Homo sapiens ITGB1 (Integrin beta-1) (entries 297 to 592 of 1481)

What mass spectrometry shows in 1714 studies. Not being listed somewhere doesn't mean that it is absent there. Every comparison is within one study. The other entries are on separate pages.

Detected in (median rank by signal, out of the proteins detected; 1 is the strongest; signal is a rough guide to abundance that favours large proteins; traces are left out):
• 143B cells | no. 340 of 4500 (1 study)
• bile duct | no. 270 of 2800 (2 studies, 64 to 470)
• A549 cells (Homo sapiens with Influenza B virus) | no. 380 of 5300 (1 study)
• LS1034 cells | no. 460 of 7900 (1 study)
• NCI-H838 cells | no. 290 of 3100 (1 study)
• NCI-H23 cells | no. 380 of 5400 (2 studies, 160 to 610)
• embryoid bodies | no. 440 of 7200 (1 study)
• PSN1 cells | no. 500 of 8900 (1 study)
• colon mucosa | no. 320 of 3700 (4 studies, 190 to 620)
• Mast97 cells | no. 490 of 8700 (1 study)
• iPSC-derived retinal pigment epithelium | no. 460 of 7600 (1 study)
• gingival fibroblasts (Homo sapiens with Human alphaherpesvirus 1) | no. 380 of 5200 (1 study)
• HCT116 cells | no. 380 of 5100 (34 studies, middle half 320 to 510)
• BT40 cells | no. 360 of 4600 (1 study)
• urothelial tumor cells | no. 330 of 3700 (1 study)
• left atrium | no. 390 of 5300 (1 study)
• trigeminal ganglion | no. 260 of 2300 (1 study)
• iPSC-derived cardiac cells | no. 440 of 6800 (1 study)
• Caki-2 cells | no. 250 of 2100 (2 studies, 180 to 310)
• Huh7 cells (Homo sapiens with Severe acute respiratory syndrome coronavirus 2) | no. 420 of 5900 (2 studies, 220 to 610)
• H1975 cells | no. 300 of 3000 (1 study)
• iPSC-derived cardiomyocytes | no. 370 of 4600 (8 studies, middle half 260 to 480)
• MKN45 cells | no. 270 of 2400 (1 study)
• kidney tubulointerstitium | no. 450 of 6800 (1 study)
• SW1990 cells | no. 460 of 7000 (1 study)
• hepatocyte-like cells | no. 310 of 3300 (1 study)
• left ventricle myocardium | no. 230 of 1700 (2 studies, 150 to 300)
• pancreatic stellate cells | no. 290 of 2800 (2 studies, 96 to 490)
• intestinal organoid monolayers (Homo sapiens with microbial community) | no. 440 of 6300 (1 study)
• epiretinal membrane | no. 190 of 1200 (1 study)
• iPSC-derived neural cells | no. 510 of 8300 (1 study)
• NB1 cells | no. 520 of 8300 (2 studies, 260 to 770)
• SUIT-2 cells | no. 270 of 2300 (2 studies, 260 to 280)
• seminal vesicle | no. 240 of 1800 (1 study)
• pancreatic duct-like organoids | no. 410 of 5200 (2 studies, 180 to 630)
• NCI-H1650 cells | no. 330 of 3300 (1 study)
• TEX cells | no. 470 of 6800 (1 study)
• nasal mucosa | no. 280 of 2400 (2 studies, 160 to 400)
• Flp-In T-REx 293 cells | no. 520 of 8300 (1 study)
• osteosarcoma cells | no. 480 of 7100 (1 study)
• MAST109 cells | no. 540 of 8700 (1 study)
• colorectal tumor | no. 370 of 4000 (5 studies, 340 to 1000)
• kidney cortex | no. 390 of 4600 (2 studies, 340 to 450)
• H441 cells | no. 500 of 7600 (3 studies, 490 to 820)
• D283 Med cells | no. 570 of 9600 (1 study)
• skin mast cells | no. 320 of 2900 (1 study)
• interventricular septum | no. 430 of 5400 (1 study)
• H292 cells | no. 240 of 1700 (1 study)
• DAOY cells | no. 450 of 5900 (2 studies, 370 to 540)
• neural stem cells | no. 540 of 8400 (2 studies, 470 to 620)
• LS174T cells | no. 410 of 4700 (2 studies, 310 to 510)
• C-28/I2 cells | no. 370 of 3800 (1 study)
• amnion | no. 270 of 2100 (1 study)
• NCI-H1568 cells | no. 500 of 7200 (1 study)
• PL45 cells | no. 300 of 2500 (1 study)
• HMEC-1 cells | no. 350 of 3300 (1 study)
• colon | no. 400 of 4300 (9 studies, middle half 260 to 480)
• iPSC-derived neuronal cells | no. 530 of 7600 (1 study)
• intracellular in epithelial cells (Pseudomonas aeruginosa with Homo sapiens) | no. 390 of 4200 (1 study)
• GAMG cells | no. 510 of 7000 (2 studies, 340 to 670)
• SW1710 cells | no. 300 of 2500 (1 study)
• mural thrombus | no. 250 of 1700 (1 study)
• peripheral blood mononuclear cells | no. 470 of 5900 (5 studies, 310 to 1500)
• HFE cells | no. 250 of 1700 (1 study)
• UPMM2 cells | no. 330 of 3000 (1 study)
• NCH82 cells | no. 310 of 2600 (1 study)
• prostate | no. 310 of 2500 (5 studies, 290 to 990)
• NCI-H1975 cells | no. 460 of 5500 (2 studies)
• Kasumi-1 cells | no. 410 of 4500 (3 studies, 300 to 960)
• RD cells (Homo sapiens with Enterovirus A71) | no. 320 of 2600 (1 study)
• VL-17A cells | no. 490 of 6100 (1 study)
• stem cell-derived islets | no. 430 of 4700 (1 study)
• HPAC cells | no. 300 of 2400 (3 studies, 220 to 380)
• SUIT-2.028 cells | no. 260 of 1700 (1 study)
• SCC13 cells | no. 410 of 4400 (1 study)
• MEL202 R625G-DEG cells | no. 560 of 7900 (1 study)
• H226 cells | no. 350 of 3100 (1 study)
• stem cell-derived cardiomyocyte aggregates | no. 400 of 4000 (1 study)
• CHME3 cells | no. 390 of 3800 (1 study)
• cultured cancer cells | no. 580 of 8300 (1 study)
• iPSC-derived podocytes | no. 370 of 3400 (1 study)
• KURAMOCHI cells | no. 450 of 5100 (1 study)
• left atrial appendage | no. 300 of 2200 (1 study)
• stem cell-derived cerebral organoids | no. 480 of 5600 (1 study)
• GP2d cells | no. 500 of 6200 (1 study)
• ovarian tumor | no. 550 of 7300 (3 studies, 500 to 560)
• N/TERT keratinocytes | no. 440 of 4700 (1 study)
• A549-ACE2 cells | no. 480 of 5700 (3 studies, 260 to 920)
• decidua | no. 280 of 1900 (1 study)
• A673 cells | no. 500 of 5900 (2 studies, 340 to 650)
• A431 cells | no. 510 of 6200 (4 studies, 200 to 620)
• lung tumor | no. 450 of 4700 (5 studies, 200 to 910)
• QBI-293 cells | no. 550 of 7000 (1 study)
• breast | no. 320 of 2300 (6 studies, 210 to 610)
• ileum | no. 400 of 3500 (1 study)
• MIA PaCa-2 cells | no. 480 of 5100 (13 studies, middle half 400 to 780)
• cytotrophoblast progenitor cells | no. 370 of 2900 (1 study)
• colorectal cancer organoids | no. 540 of 6200 (3 studies, 390 to 950)
• left ventricle | no. 490 of 5000 (5 studies, 320 to 850)
• HCC827 cells | no. 470 of 4500 (2 studies, 250 to 680)
• KCNR cells | no. 650 of 8700 (1 study)
• iPSC-derived skeletal muscle cells | no. 240 of 1200 (1 study)
• EA.hy926 cells | no. 620 of 7900 (2 studies, 570 to 680)
• dermis | no. 340 of 2300 (3 studies, 300 to 380)
• MCF10A cells | no. 410 of 3400 (11 studies, middle half 340 to 500)
• right atrium | no. 510 of 5200 (2 studies, 480 to 540)
• pancreatic islets | no. 480 of 4700 (3 studies, 180 to 1100)
• OMM2.3 cells | no. 410 of 3300 (1 study)
• liver spheroids | no. 440 of 3700 (2 studies, 260 to 610)
• UPMM3 cells | no. 410 of 3200 (1 study)
• brainstem organoids | no. 400 of 3000 (1 study)
• KM12L4a cells | no. 540 of 5600 (1 study)
• right ventricle myocardium | no. 370 of 2600 (1 study)
• cultured breast cell line | no. 610 of 6900 (1 study)
• pancreatic tumor stroma | no. 320 of 1900 (1 study)
• A2780 cells | no. 570 of 6100 (4 studies, 360 to 790)
• BT12 cells | no. 350 of 2400 (1 study)
• hESC-derived organoids | no. 620 of 7200 (1 study)
• 293T cells (Homo sapiens with Severe acute respiratory syndrome coronavirus 2) | no. 640 of 7600 (1 study)
• OVCAR-3 cells | no. 630 of 7300 (3 studies, 76 to 680)
• cancer cell lines | no. 620 of 6900 (2 studies, 210 to 1000)
• HT-29 cells | no. 630 of 7100 (6 studies, 500 to 1700)
• sonicate fluid | no. 390 of 2700 (1 study)
• PNT1A cells | no. 540 of 5300 (1 study)
• UPMD2 cells | no. 420 of 3200 (1 study)
• OVCAR-8 cells | no. 580 of 6000 (3 studies, 570 to 770)
• SH-SY5Y cells | no. 630 of 7100 (15 studies, middle half 470 to 860)
• right atrial appendage | no. 480 of 3900 (1 study)
• pancreatic cancer cells | no. 600 of 6300 (3 studies, 230 to 700)
• thrombus | no. 320 of 1800 (2 studies, 150 to 490)
• H1944 cells | no. 400 of 2700 (1 study)
• blood | no. 450 of 3400 (1 study)
• alveoli | no. 290 of 1400 (1 study)
• WM239A cells | no. 650 of 7200 (1 study)
• HEK293A cells | no. 510 of 4400 (1 study)
• A1847 cells | no. 510 of 4400 (1 study)
• 92-1 cells | no. 420 of 2900 (1 study)
• neuroepithelial stem cells | no. 440 of 3200 (1 study)
• LN-229 cells | no. 340 of 2000 (2 studies, 240 to 450)
• Caco-2 cells (Homo sapiens with Severe acute respiratory syndrome coronavirus 2) | no. 550 of 5100 (4 studies, 410 to 920)
• alveolar type 2 epithelial cells | no. 400 of 2600 (1 study)
• Panc 10.05 cells | no. 580 of 5500 (1 study)
• 2102Ep cells | no. 440 of 3200 (1 study)
• ovary | no. 470 of 3600 (2 studies, 260 to 690)
• CD4+CCR6+ T cells | no. 560 of 5000 (1 study)
• HCC38 cells | no. 240 of 960 (1 study)
• Ewing sarcoma xenograft tumors (Homo sapiens with Mus musculus) | no. 590 of 5600 (1 study)
• MD55A3 cells | no. 700 of 7700 (1 study)
• RH36 cells | no. 520 of 4300 (1 study)
• HPDE cells | no. 410 of 2500 (1 study)
• CHLA-266 cells | no. 420 of 2700 (1 study)
• pancreatic ductal adenocarcinoma cells | no. 310 of 1400 (1 study)
• platelet-rich fibrin | no. 110 of 180 (1 study)
• fibroblastic foci | no. 370 of 2000 (2 studies, 180 to 550)
• LOUCY cells | no. 500 of 3600 (1 study)
• SQ20B cells | no. 470 of 3200 (1 study)
• oral squamous cell carcinoma tissue | no. 340 of 1700 (1 study)
• GSC456 glioblastoma stem cells | no. 690 of 7000 (1 study)
• ACH-3P cells | no. 420 of 2600 (1 study)
• triple-negative breast cancer cells | no. 400 of 2300 (1 study)
• prostate cancer organoids | no. 700 of 7100 (1 study)
• IGROV1 cells | no. 600 of 5200 (1 study)
• MEG-01 cells | no. 710 of 7300 (2 studies, 430 to 1000)
• sural nerve | no. 260 of 920 (1 study)
• MelJuSo cells | no. 600 of 5000 (2 studies, 510 to 690)
• epithelium overlying fibroblastic foci | no. 420 of 2500 (1 study)
• bone marrow mesenchymal progenitor cells | no. 500 of 3500 (1 study)
• kidney organoids | no. 530 of 3800 (2 studies, 450 to 600)
• SCC61 cells | no. 490 of 3300 (1 study)
• head and neck squamous cell carcinoma tumor | no. 830 of 9200 (1 study)
• OCI-AML3 cells | no. 570 of 4300 (3 studies, 510 to 1200)
• 1411H cells | no. 390 of 2100 (1 study)
• Ewing sarcoma cells | no. 740 of 7300 (1 study)
• organotypic epidermis | no. 710 of 6700 (1 study)
• heart | no. 460 of 2800 (5 studies, 380 to 720)
• tumor-associated macrophages | no. 600 of 4700 (2 studies, 410 to 790)
• skin | no. 490 of 3200 (10 studies, middle half 380 to 640)
• prostate cancer cells | no. 590 of 4500 (4 studies, 250 to 740)
• exocrine pancreas parenchyma | no. 440 of 2500 (1 study)
• maternal-fetal contact region | no. 310 of 1200 (1 study)
• UT-7 cells | no. 680 of 5900 (1 study)
• colon goblet cells | no. 740 of 6800 (1 study)
• induced pluripotent stem cells | no. 750 of 7000 (20 studies, middle half 580 to 1000)
• meningioma | no. 360 of 1600 (2 studies, 270 to 450)
• embryo | no. 310 of 1200 (1 study)
• thyroid gland | no. 570 of 4000 (3 studies, 500 to 780)
• AGS cells | no. 650 of 5300 (3 studies, 590 to 680)
• microglia | no. 770 of 7200 (1 study)
• kidney | no. 500 of 3100 (8 studies, middle half 430 to 520)
• THP-1 cells | no. 600 of 4400 (19 studies, middle half 510 to 790)
• pancreatic tumor epithelium | no. 510 of 3200 (1 study)
• colon cancer cells | no. 710 of 6100 (1 study)
• monocyte-derived macrophages | no. 570 of 3900 (10 studies, middle half 260 to 890)
• HK-2 cells | no. 620 of 4600 (2 studies, 500 to 740)
• lung adenocarcinoma cells | no. 680 of 5600 (3 studies, 350 to 1400)
• PC-3 and PC-3M cells | no. 470 of 2600 (1 study)
• SK-MEL-28 cells | no. 760 of 7000 (2 studies, 480 to 1000)
• induced neurons | no. 700 of 5900 (5 studies, 220 to 990)
• blastocyst | no. 700 of 5800 (1 study)
• KBM-7 cells | no. 800 of 7500 (1 study)
• embryonic stem cells | no. 770 of 7100 (6 studies, 410 to 1200)
• ascending colon | no. 440 of 2300 (1 study)
• A549-ACE2 cells (Homo sapiens with Severe acute respiratory syndrome coronavirus 2) | no. 700 of 5700 (3 studies, 240 to 910)
• proximal colon | no. 360 of 1600 (1 study)
• NT2 cells | no. 730 of 6100 (2 studies, 680 to 780)
• Hs 766T cells | no. 460 of 2400 (2 studies, 420 to 490)
• LNCaP AI cells | no. 770 of 6700 (1 study)
• A375 cells | no. 710 of 5800 (15 studies, middle half 530 to 1100)
• HepG2 cells | no. 720 of 5800 (21 studies, middle half 470 to 1200)
• distal colon | no. 370 of 1600 (1 study)
• primary hepatocytes | no. 660 of 4900 (3 studies, 530 to 990)
• nasal epithelium ALI culture | no. 620 of 4300 (1 study)
• HCC1937 cells | no. 600 of 4100 (1 study)
• NALM-6 cells | no. 860 of 8100 (1 study)
• urothelial tumoroids | no. 590 of 3800 (1 study)
• JSQ-3 cells | no. 550 of 3300 (1 study)
• HepaRG cells | no. 460 of 2200 (3 studies, 340 to 570)
• patient-derived tumoroids | no. 790 of 6600 (1 study)
• THP-1 cells (Homo sapiens with Mycobacterium marinum) | no. 540 of 3100 (1 study)
• SK-MEL-2 cells | no. 790 of 6600 (1 study)
• KM12C cells | no. 810 of 6800 (1 study)
• BT-20 cells | no. 760 of 6000 (2 studies, 260 to 1300)
• esophagus | no. 580 of 3400 (5 studies, 170 to 1000)
• MSTO-211H spheroids | no. 190 of 360 (1 study)
• THP-1 macrophages | no. 620 of 4000 (10 studies, middle half 370 to 700)
• Huh7 cells (Homo sapiens with Dengue virus) | no. 420 of 1800 (1 study)
• SET-2 cells | no. 760 of 5900 (1 study)
• arterial media | no. 260 of 670 (1 study)
• endometrial organoids | no. 330 of 1100 (1 study)
• nasal epithelium ALI culture (Homo sapiens with Severe acute respiratory syndrome coronavirus 2) | no. 660 of 4300 (1 study)
• lung fibroblasts on scaffold | no. 200 of 390 (1 study)
• K029A cells | no. 830 of 6600 (1 study)
• NIH:OVCAR-3 cells | no. 720 of 4900 (1 study)
• heart left ventricle | no. 570 of 3100 (5 studies, 210 to 910)
• iPSC-derived cardiomyocyte differentiation culture | no. 680 of 4400 (1 study)
• CD4+ CAR-T cells | no. 730 of 5100 (1 study)
• tonsil | no. 730 of 5000 (1 study)
• terminal ileum | no. 400 of 1500 (1 study)
• vertebra | no. 780 of 5700 (1 study)
• Ishikawa cells | no. 760 of 5400 (2 studies, 750 to 770)
• differentiated neurons | no. 590 of 3200 (1 study)
• HEL92.1.7 cells | no. 800 of 5800 (1 study)
• epidermis | no. 400 of 1400 (4 studies, 360 to 590)
• monocyte-derived dendritic cells | no. 480 of 2100 (1 study)
• adrenal medulla | no. 520 of 2400 (1 study)
• NUGC-4 cells | no. 510 of 2300 (1 study)
• SK-MEL-239 cells | no. 720 of 4700 (1 study)
• jejunal enteroids | no. 870 of 6700 (1 study)
• teratoma | no. 620 of 3400 (1 study)
• ML-2 cells | no. 810 of 5800 (1 study)
• U1 cells (Homo sapiens with Human immunodeficiency virus 1) | no. 860 of 6400 (1 study)
• menstrual blood-derived mesenchymal stem cells | no. 380 of 1300 (1 study)
• iPSC-derived neurons | no. 880 of 6800 (6 studies, 100 to 1300)
• pancreatic ductal adenocarcinoma xenograft (Homo sapiens with Mus musculus) | no. 570 of 2800 (1 study)
• NCI-H660 cells | no. 1100 of 9500 (1 study)
• chorionic villus | no. 280 of 680 (1 study)
• red blood cells | no. 250 of 520 (2 studies, 200 to 290)
• iPSC-derived macrophages | no. 730 of 4500 (4 studies, 400 to 1400)
• transplanted colon organoids | no. 750 of 4700 (1 study)
• differentiated neural progenitor cells | no. 850 of 5900 (1 study)
• OCI-AML5 cells | no. 840 of 5900 (1 study)
• neural progenitor cells | no. 830 of 5700 (5 studies, 570 to 1700)
• skin dermal-epidermal junction | no. 330 of 920 (1 study)
• trophectoderm-like cells | no. 1000 of 8600 (1 study)
• NCI-H929 cells | no. 1000 of 8500 (1 study)
• articular chondrocytes | no. 700 of 4000 (2 studies, 410 to 990)
• NT2-D1 cells | no. 770 of 4800 (1 study)
• leukocytes | no. 330 of 880 (1 study)
• high-grade glioma | no. 760 of 4600 (1 study)
• LNCaP cells | no. 790 of 5000 (8 studies, middle half 420 to 1000)
• KM12SM cells | no. 920 of 6700 (1 study)
• differentiated SH-SY5Y cells | no. 410 of 1300 (1 study)
• 3D intestinal model | no. 370 of 1100 (1 study)
• adrenal gland | no. 910 of 6300 (3 studies, 440 to 1300)
• meninges | no. 600 of 2800 (2 studies, 320 to 890)
• HEK293 Flp-In cells | no. 1100 of 8400 (1 study)
• bile | no. 520 of 2000 (2 studies, 360 to 670)
• ME-1 cells | no. 870 of 5800 (1 study)
• HaCaT cells | no. 580 of 2500 (9 studies, middle half 440 to 770)
• placenta | no. 460 of 1600 (3 studies, 230 to 1000)
• amniotic fluid cells | no. 490 of 1800 (3 studies, 75 to 810)
• melanoma tumor | no. 610 of 2700 (1 study)
• anus | no. 590 of 2600 (1 study)
• iPSC-derived microglia | no. 810 of 4800 (4 studies, 300 to 950)
• ventricular zone | no. 600 of 2600 (1 study)
• SW480 cells | no. 960 of 6700 (8 studies, middle half 740 to 1000)
• Hs68 cells | no. 400 of 1200 (1 study)
• myocardium | no. 630 of 2800 (1 study)
• colorectal adenoma | no. 860 of 5200 (2 studies, 810 to 900)
• T-REx-293 cells | no. 1000 of 7100 (2 studies, 880 to 1100)
• OVSAHO cells | no. 840 of 5000 (1 study)
• melanoma | no. 1000 of 7300 (3 studies, 600 to 1100)
• KG-1a cells | no. 930 of 6000 (1 study)
• coronary artery | no. 360 of 880 (1 study)
• SiHa cells (Homo sapiens with Human papillomavirus type 16) | no. 750 of 3900 (1 study)
• DLD-1 cells | no. 740 of 3800 (9 studies, middle half 610 to 950)